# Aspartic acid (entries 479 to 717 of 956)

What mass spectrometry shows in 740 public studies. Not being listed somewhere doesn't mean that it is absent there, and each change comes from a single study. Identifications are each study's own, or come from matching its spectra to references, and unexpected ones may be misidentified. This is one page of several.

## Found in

proximal small intestine contents (Mus musculus) | 1 study
mid small intestine contents (Mus musculus) | 1 study
distal small intestine contents (Mus musculus) | 1 study
white adipose tissue (Mus musculus) | 1 study
amygdala (Mus musculus) | 1 study
feces (Mus musculus with Limosilactobacillus reuteri) | 1 study
bronchoalveolar lavage fluid (Mus musculus) | 1 study
articular chondrocytes (Mus musculus) | 1 study
bone marrow-derived macrophages (Mus musculus with Escherichia coli) | 1 study
Pfa1 cells (Mus musculus) | 1 study
extensor digitorum longus muscle (Mus musculus) | 1 study
lung tumor-derived cell lines (Mus musculus) | 1 study
MPNST cell lines (Mus musculus) | 1 study
3T3-L1 cells (Mus musculus) | 1 study
HY15549 cells (Mus musculus) | 1 study
astrocytes (Mus musculus) | 1 study
portal vein plasma (Mus musculus) | 1 study
small cell lung cancer cells (Mus musculus) | 1 study
T cells (Mus musculus) | 1 study
splenic Tfh cells (Mus musculus) | 1 study
edible part (Musa acuminata) | 1 study
cultured cells (Mycobacterium tuberculosis) | 1 study
cultured cells (Navicula pelliculosa) | 1 study
cultured cells (Navicula perminuta) | 1 study
leaf (Nicotiana benthamiana) | 1 study
leaf (Nicotiana tabacum) | 1 study
leaf (Nicotiana tabacum with Cucumber mosaic virus) | 1 study
cultured cells (Nitzschia lecointei) | 1 study
edible part (Ocimum basilicum) | 1 study
blood serum (Oncorhynchus mykiss) | 1 study
skeletal muscle (Oryctolagus cuniculus) | 1 study
caryopsis (Oryza sativa) | 1 study
grain (Oryza sativa) | 1 study
mixed tissues (Oryza sativa) | 1 study
whole plant (Oryza sativa) | 1 study
flag leaf (Oryza sativa) | 1 study
endothelial cells (Ovis aries) | 1 study
rumen fluid (Ovis aries) | 1 study
leaf (Panicum maximum) | 1 study
plant tissue (Passiflora edulis) | 1 study
coral (Pavona decussata) | 1 study
plant tissue (Persicaria chinensis) | 1 study
edible part (Phaseolus vulgaris) | 1 study
fruit (Phoenix dactylifera) | 1 study
plant tissue (Pinellia ternata) | 1 study
leaf (Piper methysticum) | 1 study
stem (Piper methysticum) | 1 study
red blood cells (Plasmodium falciparum with Homo sapiens) | 1 study
cultured cells (Plasmodium falciparum) | 1 study
infected red blood cells (Plasmodium falciparum) | 1 study
plant tissue (Pleuropterus multiflorus) | 1 study
leaf (Populus tremula x Populus tremuloides) | 1 study
cultured cells (Porphyromonas gingivalis) | 1 study
cultured cells (Prochlorococcus marinus) | 1 study
cultured cells (Prochlorococcus marinus with Prochlorococcus phage P-SSP7) | 1 study
edible part (Prunus persica) | 1 study
several tissues (Pterocarpus macrocarpus) | 1 study
several tissues (Punica granatum) | 1 study
edible part (Pyrus communis) | 1 study
acorn (Quercus ilex) | 1 study
leaf (Quercus ilex) | 1 study
several tissues (Raphanus sativus) | 1 study
duodenum (Rattus norvegicus) | 1 study
ileum (Rattus norvegicus) | 1 study
placenta (Rattus norvegicus) | 1 study
kidney cortex (Rattus norvegicus) | 1 study
kidney outer medulla (Rattus norvegicus) | 1 study
urine (Rattus norvegicus) | 1 study
retina (Rattus norvegicus) | 1 study
renal medulla (Rattus norvegicus) | 1 study
cecum (Rattus norvegicus) | 1 study
H9c2 cells (Rattus norvegicus) | 1 study
esophageal epithelium (Rattus norvegicus) | 1 study
gastrocnemius muscle (Rattus norvegicus) | 1 study
kidney (Rattus norvegicus) | 1 study
brown adipose tissue (Rattus norvegicus) | 1 study
white adipose tissue (Rattus norvegicus) | 1 study
cortex (Rattus norvegicus) | 1 study
skeletal muscle (vastus lateralis) (Rattus norvegicus) | 1 study
adrenal gland (Rattus norvegicus) | 1 study
colon (Rattus norvegicus) | 1 study
spleen (Rattus norvegicus) | 1 study
ovary (Rattus norvegicus) | 1 study
small intestine (Rattus norvegicus) | 1 study
vena cava (Rattus norvegicus) | 1 study
cerebral cortex (Rattus norvegicus) | 1 study
right atrium (Rattus norvegicus) | 1 study
mesenchymal stem cells (Rattus norvegicus) | 1 study
INS-1 832/13 cells (Rattus norvegicus) | 1 study
mixed tissues (Sagittaria trifolia) | 1 study
cultured cells (Salmonella enterica) | 1 study
cultured cells (Salmonella enterica subsp. enterica serovar Typhimurium) | 1 study
adult female worms (Schistosoma mansoni) | 1 study
plant tissue (Scutellaria barbata) | 1 study
ovary (Solanum lycopersicum) | 1 study
fruit placenta (Solanum lycopersicum) | 1 study
seed (Solanum lycopersicum) | 1 study
seed (Solanum lycopersicum with Solanum pimpinellifolium) | 1 study
edible part (Solanum lycopersicum) | 1 study
fruit (Solanum lycopersicum) | 1 study
edible part (Solanum tuberosum) | 1 study
edible part (Spinacia oleracea) | 1 study
plant tissue (Stachyurus yunnanensis) | 1 study
plant tissue (Stemona japonica) | 1 study
cultured cells (Streptococcus gordonii) | 1 study
cultured cells (Streptococcus oralis) | 1 study
feces (Sus scrofa) | 1 study
feces (Sus scrofa with Escherichia coli) | 1 study
liver (Sus scrofa) | 1 study
cultured cells (Symbiodinium microadriaticum) | 1 study
cultured cells (Synechocystis sp. PCC 6803) | 1 study
blood plasma (Tamiasciurus hudsonicus) | 1 study
whole plant (Taraxacum mongolicum) | 1 study
mixed tissues (Toxicodendron succedaneum) | 1 study
cultured cells (Toxoplasma gondii) | 1 study
tachyzoites (Toxoplasma gondii) | 1 study
several tissues (Triticum aestivum) | 1 study
flag leaf (Triticum aestivum) | 1 study
cultured cells (Trypanosoma brucei brucei) | 1 study
cultured cells (Veillonella parvula) | 1 study
cultured cells (Vibrio cholerae) | 1 study
seed (Vigna unguiculata) | 1 study
wine (Vitis vinifera) | 1 study
V1 blastomere of 8-cell embryo (Xenopus laevis) | 1 study
tadpole (Xenopus tropicalis) | 1 study
tail (Xenopus tropicalis) | 1 study
whole tadpole (Xenopus tropicalis) | 1 study
endosperm (Zea mays) | 1 study
leaf (Zea mays with Cochliobolus heterostrophus) | 1 study
shoot (Zea mays) | 1 study
edible part (Zea mays) | 1 study
gut (microbial community with Mus musculus) | 1 study
small intestine contents (microbial community with Mus musculus) | 1 study
cecal contents (microbial community with Mus musculus) | 1 study
feces (microbial community) | 1 study
sewage sludge (microbial community) | 1 study
feces (microbial community with Equus quagga) | 1 study
feces (microbial community with Felis chaus) | 1 study
feces (microbial community with Hyaena hyaena) | 1 study
feces (microbial community with Mandrillus sphinx) | 1 study
feces (microbial community with Nasua nasua) | 1 study
feces (microbial community with Pan troglodytes) | 1 study
built environment surfaces (microbial community) | 1 study
stromatolite mat (microbial community) | 1 study
dental plaque (microbial community with Homo sapiens) | 1 study
cecal microbiota (microbial community) | 1 study
open ocean surface seawater (microbial community) | 1 study
feces (microbial community with Canis lupus familiaris) | 1 study
lake water (microbial community) | 1 study
coastal seawater (microbial community) | 1 study
open ocean seawater (microbial community) | 1 study
cultured cells (microbial community) | 1 study
surface seawater (microbial community) | 1 study
deep chlorophyll maximum (microbial community) | 1 study
lake water column (microbial community) | 1 study
oceanic water column (microbial community) | 1 study

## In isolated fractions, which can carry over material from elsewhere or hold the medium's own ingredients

culture medium (Homo sapiens) | 3 studies
culture medium (Mus musculus) | 3 studies
cultured cells, culture medium (Escherichia coli) | 2 studies
HL-1 cells, culture medium (Mus musculus) | 2 studies
cultured cells, culture medium (Acinetobacter johnsonii) | 1 study
cultured cells, culture medium (Acinetobacter radioresistens) | 1 study
cultured cells, culture medium (Acutalibacter muris) | 1 study
cultured cells, culture medium (Akkermansia muciniphila) | 1 study
egg, polar extract (Apis mellifera) | 1 study
leaf, apoplastic fluid (Arabidopsis thaliana) | 1 study
cultured cells, culture medium (Bacteroides caecimuris) | 1 study
cultured cells, culture medium (Bifidobacterium animalis) | 1 study
cultured cells, culture medium (Blautia coccoides) | 1 study
cultured cells, culture medium (Clostridium innocuum) | 1 study
cultured cells, culture medium (Enterocloster clostridioformis) | 1 study
cultured cells, culture medium (Enterococcus faecalis) | 1 study
cultured cells, ethyl acetate extract of culture broth (Escherichia coli) | 1 study
cultured cells, culture medium (Flavonifractor plautii) | 1 study
breast milk, fat fraction (Homo sapiens) | 1 study
breast milk, skim fraction (Homo sapiens) | 1 study
DIPG cells, culture medium (Homo sapiens) | 1 study
endometrial mesenchymal stem cells, culture medium (Homo sapiens) | 1 study
cardiac fibroblasts, culture medium (Homo sapiens) | 1 study
BT-474 cells, culture medium (Homo sapiens) | 1 study
CAR-T cells, culture medium (Homo sapiens) | 1 study
erythrocyte culture medium, culture medium (Homo sapiens) | 1 study
erythrocyte culture medium, culture medium (Homo sapiens with Babesia divergens) | 1 study
lymphoblastoid cell lines, culture medium (Homo sapiens) | 1 study
cultured cells, culture medium (Limosilactobacillus reuteri) | 1 study
cultured cells, culture medium (Muribaculum intestinale) | 1 study
skeletal muscle, mitochondrial matrix (Mus musculus) | 1 study
skeletal muscle, extramitochondrial buffer (Mus musculus) | 1 study
skeletal muscle, mitochondria (Mus musculus) | 1 study
C2C12 myotubes, culture medium (Mus musculus) | 1 study
cortical astrocytes, culture medium (Mus musculus) | 1 study
heart interstitial fluid, interstitial fluid (Mus musculus) | 1 study
kidney interstitial fluid, interstitial fluid (Mus musculus) | 1 study
liver interstitial fluid, interstitial fluid (Mus musculus) | 1 study
lung interstitial fluid, interstitial fluid (Mus musculus) | 1 study
mesenchymal stem cells, cytosol (Mus musculus) | 1 study
mesenchymal stem cells, mitochondria (Mus musculus) | 1 study
cultured cells, culture medium (Streptococcus mutans) | 1 study
HEC-1-A cells, culture medium (Streptococcus pyogenes with Homo sapiens) | 1 study
cultured cells, culture medium (Veillonella parvula) | 1 study
surface seawater, particulate matter (microbial community) | 1 study
reactor water, culture medium (microbial community) | 1 study

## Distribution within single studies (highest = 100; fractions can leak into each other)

Canis lupus familiaris: duodenum 100, ileum 29, colon 1, rectum 1
Quercus ilex: acorn 100, leaf 12, root 2
Mus musculus: kidney 100, lung 89, heart 67, liver 22
Mus musculus: heart interstitial fluid interstitial fluid 100, kidney interstitial fluid interstitial fluid 92, lung interstitial fluid interstitial fluid 27, liver interstitial fluid interstitial fluid 13

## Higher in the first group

MDI differentiation day 2 vs undifferentiated, in mouse 3T3-L1 cells: 2× (n=3)
Idh3b siRNA vs control siRNA, day 7 of differentiation, in mouse 3T3-L1 cells: 1.8× (n=3)
786-M2A ccRCC cells vs HK2 renal epithelial cells, in human 786-M2A clear cell renal carcinoma metastatic cells cultured in Plasmax with 2.5% FBS vs human HK2 renal proximal tubule epithelial cells cultured in Plasmax with 2.5% FBS: 1.6× (n=12)
SETD2 null vs wild type, in human 786-O clear cell renal carcinoma cells: 2.1× (n=3)
1 mM dimethyl-alpha-ketoglutarate vs vehicle (methyl acetate), in human 8988T pancreatic cancer cells: 2× (n=3)
Tfam knockout vs wild type, in FACS-sorted alveolar macrophages from bronchoalveolar lavage of adult mice: 2× (n=3)
Ndufs4 knockout vs wild type, in anterior cortex of male mice: 4.6× (n=18)
glucose deprivation (24 h) vs untreated, in human BIN-67 ovarian cancer cells: 3.3× (n=4)
type 1 diabetes with poor glycemic control vs non-diabetic controls, in fasting blood plasma of adult humans: 5.2× (n=14)
GHR knockout vs wild type, in plasma of fasted young adult male mice of the global GHR knockout line: 2.6× (n=6)
vertical sleeve gastrectomy vs sham surgery, both fasted overnight, in blood plasma of rats after vertical sleeve gastrectomy vs blood plasma of rats after sham surgery: 2.1× (n=6)
CT26 tumor-bearing vs non-tumor-bearing, in blood plasma of BALB/c mice: 2.2× (n=6)
high-dose glucagon infusion 4 h vs before infusion, in blood plasma of healthy adults with overweight or obesity: 1.8× (n=10)
11 Gy irradiation vs not irradiated, saline-infused, in blood plasma of mice: 2× (n=4)
live E. coli (MOI 25, 18 h) vs untreated, in bone marrow-derived macrophages from mice: 3× (n=3)
heat-killed E. coli (18 h) vs untreated, in RagA knockout, in bone marrow-derived macrophages from tamoxifen-induced Cre RagA knockout mice: 2.2× (n=6)
graft-versus-host disease (day 7) vs naive T cells, in CD8 T cells purified from mice: 2.1× (n=3)
Sirt2 knockout vs wild type, in CD8+ T cells purified from mouse spleen and stimulated with anti-CD3 for 72 h: 3× (n=4)
GOT1 knockout vs wild type, activated for 24 h, in OT-I CD8+ T cells from mouse spleen and lymph nodes, activated in culture with anti-CD3 and anti-CD28: 2.7× (n=3)
GOT1 knockout vs wild type, in serine-replete medium, in activated CD8+ T cells from mouse spleen and lymph nodes, cultured in vitro: 2.1× (n=3)
GOT1 knockout vs wild type, in serine-free medium, in activated CD8+ T cells from mouse spleen and lymph nodes, cultured in vitro: 2.4× (n=3)
DSS colitis (1.5% DSS for 5 days) vs control, in cecal contents of C57BL/6 mice: 3.4× (n=5)
conventional microbiota vs germ-free, in cecal contents of adult male Swiss Webster mice: 2.3× (n=3)
Clostridium sporogenes mono-colonization vs germ-free, in cecal contents of adult male Swiss Webster mice: 1.7× (n=4)
Citrobacter rodentium infection vs untreated, in wild-type mice, in colon tissue of adult wild-type C57BL/6 mice: 2× (n=5)
Citrobacter rodentium infection vs untreated, in Acod1-/- mice, in colon tissue of adult Acod1-/- C57BL/6 mice: 2.9× (n=5)
aspartate (10 mM, 24 h) vs DMSO control, in human colorectal cancer cell lines Colo205 and LIM1215 (pooled): 5.7× (n=6)
IACS-010759 plus aspartate vs IACS-010759 alone, in human colorectal cancer cell lines Colo205 and LIM1215 (pooled): 23× (n=6)
LPM virulence-inducing medium (4 h) vs LB rich medium, in Salmonella Typhimurium ATCC 14028 cells grown in Luria-Bertani medium: 1.8× (n=3)
1% CO2 vs ambient CO2, in Synechococcus elongatus PCC 11802 cells grown in shake flasks: 2.2× (n=3)
rapamycin vs DMSO, wild-type, in Saccharomyces cerevisiae cells grown in YPAD medium: 2.1× (n=4)
rapamycin vs DMSO, gem1 knockout, in Saccharomyces cerevisiae cells grown in YPAD medium: 1.9× (n=4)
Clostridium innocuum culture vs uninoculated medium, in culture supernatant of Clostridium innocuum grown anaerobically in modified BHI broth vs uninoculated modified BHI broth processed like culture supernatants: 2.1× (n=4)